== sdhC – Succinate dehydrogenase, cytochrome b556 subunit in Pseudomonas putida ==

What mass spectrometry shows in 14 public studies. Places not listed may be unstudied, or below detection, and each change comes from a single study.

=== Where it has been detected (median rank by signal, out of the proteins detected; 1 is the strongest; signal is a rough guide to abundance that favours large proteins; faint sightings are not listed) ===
• cultured cells  #560 of 2000 (14 studies, middle half 480 to 770)

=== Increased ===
• glucose with acetate vs glucose alone — Pseudomonas putida KT2440 wild-type strain cultures — 1.7× (n=3)
• high sugar mixture vs glucose minimal medium, evolved strain LSM1 — cells of engineered Pseudomonas putida KT2440 strains — 1.7× (n=4)
• acetate vs glucose as sole carbon source — rhamnolipid-producing Pseudomonas putida JAG1 (KT2440 derivative) cells grown in M9 mineral medium — 1.9× (n=5)

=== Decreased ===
• CRISPRi PP_0751+PP_4192 vs control strain — Pseudomonas putida KT2440 CRISPRi strains engineered for isoprenol production — 2.9× (n=3)